HMGB5 (High mobility group B protein 5) in Arabidopsis thaliana

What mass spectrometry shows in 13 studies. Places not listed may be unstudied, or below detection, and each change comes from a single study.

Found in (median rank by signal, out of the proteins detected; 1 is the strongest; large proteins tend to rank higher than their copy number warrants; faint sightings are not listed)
* dry seed	no. 1500 of 2800 (1 study)
* mature pollen	no. 2000 of 3700 (1 study)
* seedling	no. 2700 of 5800 (5 studies, 2200 to 4400)
* whole plant	no. 3200 of 6500 (3 studies, 2400 to 3600)
* seed	no. 3500 of 7800 (1 study)
* shoot	no. 3200 of 6000 (3 studies, 2900 to 4000)
* root	no. 3900 of 6600 (3 studies, 2200 to 4300)

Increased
* carbon starvation vs control with carbon, in atg7 knockout [Arabidopsis thaliana plants]: 1.5-fold (n=4)

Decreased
* nitrogen starvation vs control with nitrogen, in atg5 knockout [Arabidopsis thaliana plants]: 1.5-fold (n=4)
* nitrogen starvation vs control with nitrogen, in atg8 nine-gene mutant [Arabidopsis thaliana plants]: 1.8-fold (n=4)